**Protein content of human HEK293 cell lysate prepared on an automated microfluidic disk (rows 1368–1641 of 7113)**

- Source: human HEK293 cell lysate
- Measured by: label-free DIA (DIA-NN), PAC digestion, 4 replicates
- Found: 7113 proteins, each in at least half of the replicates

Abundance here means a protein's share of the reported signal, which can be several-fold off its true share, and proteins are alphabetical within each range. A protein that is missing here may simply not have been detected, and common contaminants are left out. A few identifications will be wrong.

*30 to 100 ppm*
- AAMP (Angio-associated migratory cell protein)
- ACBD3 (Golgi resident protein GCP60)
- ACSL3 (Fatty acid CoA ligase Acsl3)
- ACTG1 (Actin, cytoplasmic 2)
- AFDN (Afadin)
- AHNAK (Neuroblast differentiation-associated protein AHNAK)
- AKAP12 (A-kinase anchor protein 12)
- ALDH16A1 (Aldehyde dehydrogenase family 16 member A1)
- ALDH1B1 (Aldehyde dehydrogenase X, mitochondrial)
- ALDH1L2 (Mitochondrial 10-formyltetrahydrofolate dehydrogenase)
- ALKBH5 (RNA demethylase ALKBH5)
- AP2A1 (AP-2 complex subunit alpha-1)
- APOO (MICOS complex subunit MIC26)
- ARCN1 (Coatomer subunit delta)
- ARFGAP1 (ADP-ribosylation factor GTPase-activating protein 1)
- ARID4A (AT-rich interactive domain-containing protein 4A)
- ARL3 (ADP-ribosylation factor-like protein 3)
- ARL6IP5 (PRA1 family protein 3)
- ASH2L (Set1/Ash2 histone methyltransferase complex subunit ASH2)
- ATP1B1 (Sodium/potassium-transporting ATPase subunit beta-1)
- ATP6V1G1 (V-type proton ATPase subunit G 1)
- BASP1 (Brain acid soluble protein 1)
- BCCIP (BRCA2 and CDKN1A-interacting protein)
- BLVRB (Flavin reductase (NADPH))
- BRD2 (Bromodomain-containing protein 2)
- BRD4 (Bromodomain-containing protein 4)
- BROX (BRO1 domain-containing protein BROX)
- C19orf53 (Leydig cell tumor 10 kDa protein homolog)
- C1orf198 (Uncharacterized protein C1orf198)
- CAMSAP3 (Calmodulin-regulated spectrin-associated protein 3)
- CAPN2 (Calpain-2 catalytic subunit)
- CARS1 (Cysteine--tRNA ligase, cytoplasmic)
- CDK4 (Cyclin-dependent kinase 4)
- CHMP2A (Charged multivesicular body protein 2a)
- CHMP2B (Charged multivesicular body protein 2b)
- CKAP5 (Cytoskeleton-associated protein 5)
- CLINT1 (Clathrin interactor 1)
- COPB1 (Coatomer subunit beta)
- COPS3 (COP9 signalosome complex subunit 3)
- CORO1B (Coronin-1B)
- CPVL (Probable serine carboxypeptidase CPVL)
- CRK (Adapter molecule crk)
- CTH (Cystathionine gamma-lyase)
- CTNNA1 (Catenin alpha-1)
- CYB5B (Cytochrome b5 type B)
- CYP51A1 (Lanosterol 14-alpha demethylase)
- DAP3 (Small ribosomal subunit protein mS29)
- DCUN1D5 (DCN1-like protein 5)
- DCXR (L-xylulose reductase)
- DDX20 (Probable ATP-dependent RNA helicase DDX20)
- DHX30 (ATP-dependent RNA helicase DHX30)
- DHX38 (Pre-mRNA-splicing factor ATP-dependent RNA helicase PRP16)
- DIABLO (Diablo IAP-binding mitochondrial protein)
- DNAJC9 (DnaJ homolog subfamily C member 9)
- DNM1L (Dynamin-1-like protein)
- DOCK4 (Dedicator of cytokinesis protein 4)
- DPY30 (Protein dpy-30 homolog)
- DPYSL2 (Dihydropyrimidinase-related protein 2)
- DRG2 (Developmentally-regulated GTP-binding protein 2)
- DST (Dystonin)
- ECPAS (Proteasome adapter and scaffold protein ECM29)
- EIF1 (Eukaryotic translation initiation factor 1)
- EIF4A2 (Eukaryotic initiation factor 4A-II)
- ELOB (Elongin-B)
- ELP3 (Elongator complex protein 3)
- EPB41L2 (Band 4.1-like protein 2)
- EPS15L1 (Epidermal growth factor receptor substrate 15-like 1)
- ERP44 (Endoplasmic reticulum resident protein 44)
- EXOC3 (Exocyst complex component 3)
- EXOSC6 (Exosome complex component MTR3)
- FAM136A (Protein FAM136A)
- FAM98B (Protein FAM98B)
- FDXR (NADPH:adrenodoxin oxidoreductase, mitochondrial)
- FIP1L1 (Pre-mRNA 3'-end-processing factor FIP1)
- FSCN1 (Fascin)
- GAA (Lysosomal alpha-glucosidase)
- GATAD2A (Transcriptional repressor p66-alpha)
- GFPT1 (Glutamine--fructose-6-phosphate aminotransferase [isomerizing] 1)
- GINS2 (DNA replication complex GINS protein PSF2)
- GMDS (GDP-mannose 4,6 dehydratase)
- GNAS (Guanine nucleotide-binding protein G(s) subunit alpha isoforms short)
- GRB2 (Growth factor receptor-bound protein 2)
- GTF2F2 (General transcription factor IIF subunit 2)
- GTF3C5 (General transcription factor 3C polypeptide 5)
- HCCS (Holocytochrome c-type synthase)
- HDAC2 (Histone deacetylase 2)
- IDH2 (Isocitrate dehydrogenase [NADP], mitochondrial)
- IK (Protein Red)
- ILKAP (Integrin-linked kinase-associated serine/threonine phosphatase 2C)
- IMP3 (U3 small nucleolar ribonucleoprotein protein IMP3)
- IMP4 (U3 small nucleolar ribonucleoprotein protein IMP4)
- IMPA1 (Inositol monophosphatase 1)
- ITPA (Inosine triphosphate pyrophosphatase)
- KCTD15 (BTB/POZ domain-containing protein KCTD15)
- KDM1A (Lysine-specific histone demethylase 1A)
- KTN1 (Kinectin)
- LAMC1 (Laminin subunit gamma-1)
- LIMA1 (LIM domain and actin-binding protein 1)
- LIN7A (Protein lin-7 homolog A)
- LSM12 (Protein LSM12)
- LUC7L (Putative RNA-binding protein Luc7-like 1)
- LYPLA1 (Acyl-protein thioesterase 1)
- MAGED2 (Melanoma-associated antigen D2)
- MANF (Mesencephalic astrocyte-derived neurotrophic factor)
- MAP2K1 (Dual specificity mitogen-activated protein kinase kinase 1)
- MAPK3 (Mitogen-activated protein kinase 3)
- MBD3 (Methyl-CpG-binding domain protein 3)
- MCCC2 (Methylcrotonoyl-CoA carboxylase beta chain, mitochondrial)
- MCTS1 (Malignant T-cell-amplified sequence 1)
- ME2 (NAD-dependent malic enzyme, mitochondrial)
- MEA1 (Male-enhanced antigen 1)
- MESD (LRP chaperone MESD)
- MGST2 (Microsomal glutathione S-transferase 2)
- MLEC (Malectin)
- MMTAG2 (Multiple myeloma tumor-associated protein 2)
- MPC2 (Mitochondrial pyruvate carrier 2)
- MRE11 (Double-strand break repair protein MRE11)
- MRPL40 (Large ribosomal subunit protein mL40)
- MRPL58 (Large ribosomal subunit protein mL62)
- MRPS11 (Small ribosomal subunit protein uS11m)
- MRPS22 (Small ribosomal subunit protein mS22)
- MRPS23 (Small ribosomal subunit protein mS23)
- MRPS28 (Small ribosomal subunit protein bS1m)
- MRPS6 (Small ribosomal subunit protein bS6m)
- MRRF (Ribosome-recycling factor, mitochondrial)
- MTHFD1L (Monofunctional C1-tetrahydrofolate synthase, mitochondrial)
- MTX1 (Metaxin-1)
- NCAPD2 (Condensin complex subunit 1)
- NDUFA12 (NADH dehydrogenase [ubiquinone] 1 alpha subcomplex subunit 12)
- NDUFB1 (NADH dehydrogenase [ubiquinone] 1 beta subcomplex subunit 1)
- NDUFB3 (NADH dehydrogenase [ubiquinone] 1 beta subcomplex subunit 3)
- NDUFV2 (NADH dehydrogenase [ubiquinone] flavoprotein 2, mitochondrial)
- NENF (Neudesin)
- NFS1 (Cysteine desulfurase)
- NHP2 (H/ACA ribonucleoprotein complex subunit 2)
- NIFK (MKI67 FHA domain-interacting nucleolar phosphoprotein)
- NIPSNAP2 (Protein NipSnap homolog 2)
- NOP10 (H/ACA ribonucleoprotein complex subunit 3)
- NSDHL (Sterol-4-alpha-carboxylate 3-dehydrogenase, decarboxylating)
- NT5DC2 (5'-nucleotidase domain-containing protein 2)
- NUDCD2 (NudC domain-containing protein 2)
- NUP153 (Nuclear pore complex protein Nup153)
- NUP214 (Nuclear pore complex protein Nup214)
- NUP62 (Nuclear pore glycoprotein p62)
- NUP98 (Nuclear pore complex protein Nup98-Nup96)
- NUSAP1 (Nucleolar and spindle-associated protein 1)
- OXSR1 (Serine/threonine-protein kinase OSR1)
- PAG1 (Phosphoprotein associated with glycosphingolipid-enriched microdomains 1)
- PBRM1 (Protein polybromo-1)
- PDCD10 (Programmed cell death protein 10)
- PDCD6 (Programmed cell death protein 6)
- PDE12 (2',5'-phosphodiesterase 12)
- PDHX (Pyruvate dehydrogenase protein X component, mitochondrial)
- PDXP (Chronophin)
- PFDN1 (Prefoldin subunit 1)
- PFKL (ATP-dependent 6-phosphofructokinase, liver type)
- PLRG1 (Pleiotropic regulator 1)
- PNPO (Pyridoxine-5'-phosphate oxidase)
- POGZ (Pogo transposable element with ZNF domain)
- POLDIP3 (Polymerase delta-interacting protein 3)
- POLR1C (DNA-directed RNA polymerases I and III subunit RPAC1)
- POLR1D (DNA-directed RNA polymerases I and III subunit RPAC2)
- POLR2E (DNA-directed RNA polymerases I, II, and III subunit RPABC1)
- POLR3A (DNA-directed RNA polymerase III subunit RPC1)
- POR (NADPH--cytochrome P450 reductase)
- PPP2CA (Serine/threonine-protein phosphatase 2A catalytic subunit alpha isoform)
- PPP5C (Serine/threonine-protein phosphatase 5)
- PRKACA (cAMP-dependent protein kinase catalytic subunit alpha)
- PRPF31 (U4/U6 small nuclear ribonucleoprotein Prp31)
- PRPS2 (Ribose-phosphate pyrophosphokinase 2)
- PRRC2C (Protein PRRC2C)
- PSAP (Prosaposin)
- PSMD12 (26S proteasome non-ATPase regulatory subunit 12)
- PTPN11 (Tyrosine-protein phosphatase non-receptor type 11)
- PUM1 (Pumilio homolog 1)
- PWP1 (Periodic tryptophan protein 1 homolog)
- PXK (PX domain-containing protein kinase-like protein)
- RABGGTA (Geranylgeranyl transferase type-2 subunit alpha)
- RAD21 (Double-strand-break repair protein rad21 homolog)
- RAP1B (Ras-related protein Rap-1b)
- RBM12 (RNA-binding protein 12)
- RBM15 (RNA-binding protein 15)
- RBM17 (Splicing factor 45)
- RBM28 (RNA-binding protein 28)
- RBM34 (RNA-binding protein 34)
- ROCK1 (Rho-associated protein kinase 1)
- RPN2 (Dolichyl-diphosphooligosaccharide--protein glycosyltransferase subunit 2)
- RPRD1A (Regulation of nuclear pre-mRNA domain-containing protein 1A)
- RRBP1 (Ribosome-binding protein 1)
- RRM2 (Ribonucleoside-diphosphate reductase subunit M2)
- RRP15 (RRP15-like protein)
- RRP9 (U3 small nucleolar RNA-interacting protein 2)
- SAMM50 (Sorting and assembly machinery component 50 homolog)
- SAP30BP (SAP30-binding protein)
- SCAMP2 (Secretory carrier-associated membrane protein 2)
- SCP2 (Sterol carrier protein 2)
- SCYL1 (N-terminal kinase-like protein)
- SEC23A (Protein transport protein Sec23A)
- SEC23IP (SEC23-interacting protein)
- SEC31A (Protein transport protein Sec31A)
- SEPTIN11 (Septin-11)
- SF3B4 (Splicing factor 3B subunit 4)
- SH3GL2 (Endophilin-A1)
- SLC25A22 (Mitochondrial glutamate carrier 1)
- SLC25A24 (Mitochondrial adenyl nucleotide antiporter SLC25A24)
- SLC25A6 (ADP/ATP translocase 3)
- SLC29A1 (Equilibrative nucleoside transporter 1)
- SLC9A6 (Sodium/hydrogen exchanger 6)
- SLK (STE20-like serine/threonine-protein kinase)
- SMARCA5 (SWI/SNF-related matrix-associated actin-dependent regulator of chromatin subfamily A member 5)
- SMC4 (Structural maintenance of chromosomes protein 4)
- SMPD4 (Sphingomyelin phosphodiesterase 4)
- SNX12 (Sorting nexin-12)
- SNX5 (Sorting nexin-5)
- SORD (Sorbitol dehydrogenase)
- SPCS3 (Signal peptidase complex subunit 3)
- SRP54 (Signal recognition particle subunit SRP54)
- SRPK1 (SRSF protein kinase 1)
- SRPRB (Signal recognition particle receptor subunit beta)
- SRSF5 (Serine/arginine-rich splicing factor 5)
- SSR4 (Translocon-associated protein subunit delta)
- STK3 (Serine/threonine-protein kinase 3)
- STT3A (Dolichyl-diphosphooligosaccharide--protein glycosyltransferase subunit STT3A)
- SUCLA2 (Succinate--CoA ligase [ADP-forming] subunit beta, mitochondrial)
- SUCLG1 (Succinate--CoA ligase [ADP/GDP-forming] subunit alpha, mitochondrial)
- SUGT1 (Protein SGT1 homolog)
- SURF6 (Surfeit locus protein 6)
- TBC1D13 (TBC1 domain family member 13)
- THOC3 (THO complex subunit 3)
- TIMM50 (Mitochondrial import inner membrane translocase subunit TIM50)
- TMED4 (Transmembrane emp24 domain-containing protein 4)
- TMEM165 (Putative divalent cation/proton antiporter TMEM165)
- TMEM205 (Transmembrane protein 205)
- TMF1 (TATA element modulatory factor)
- TOMM70 (Mitochondrial import receptor subunit TOM70)
- TOR1AIP1 (Torsin-1A-interacting protein 1)
- TP53 (Cellular tumor antigen p53)
- TPM1 (Tropomyosin alpha-1 chain)
- TPM4 (Tropomyosin alpha-4 chain)
- TPP1 (Tripeptidyl-peptidase 1)
- TRIM33 (E3 ubiquitin-protein ligase TRIM33)
- TRIP10 (Cdc42-interacting protein 4)
- TRIR (Telomerase RNA component interacting RNase)
- TSPAN3 (Tetraspanin-3)
- TST (Thiosulfate sulfurtransferase)
- TTC4 (Tetratricopeptide repeat protein 4)
- TUBG1 (Tubulin gamma-1 chain)
- TXNL1 (Thioredoxin-like protein 1)
- UBE2D2 (Ubiquitin-conjugating enzyme E2 D2)
- UBE2Z (Ubiquitin-conjugating enzyme E2 Z)
- UBL4A (Ubiquitin-like protein 4A)
- UBL5 (Ubiquitin-like protein 5)
- UBLCP1 (Ubiquitin-like domain-containing CTD phosphatase 1)
- UBR4 (E3 ubiquitin-protein ligase UBR4)
- UCK2 (Uridine-cytidine kinase 2)
- UFC1 (Ubiquitin-fold modifier-conjugating enzyme 1)
- UMPS (Uridine 5'-monophosphate synthase)
- USP14 (Ubiquitin carboxyl-terminal hydrolase 14)
- UTP18 (U3 small nucleolar RNA-associated protein 18 homolog)
- VARS2 (Valine--tRNA ligase, mitochondrial)
- VPS29 (Vacuolar protein sorting-associated protein 29)
- VPS4A (Vacuolar protein sorting-associated protein 4A)
- WDR18 (WD repeat-containing protein 18)
- WDR36 (WD repeat-containing protein 36)
- XPO5 (Exportin-5)
- XPOT (Exportin-T)
- XRCC1 (DNA repair protein XRCC1)
- YLPM1 (YLP motif-containing protein 1)
- ZC3H15 (Zinc finger CCCH domain-containing protein 15)
- ZC3HAV1 (Zinc finger CCCH-type antiviral protein 1)
- ZC3HAV1L (Zinc finger CCCH-type antiviral protein 1-like)
- ZFYVE16 (Zinc finger FYVE domain-containing protein 16)
- ZNF207 (BUB3-interacting and GLEBS motif-containing protein ZNF207)
- ZNF428 (Zinc finger protein 428)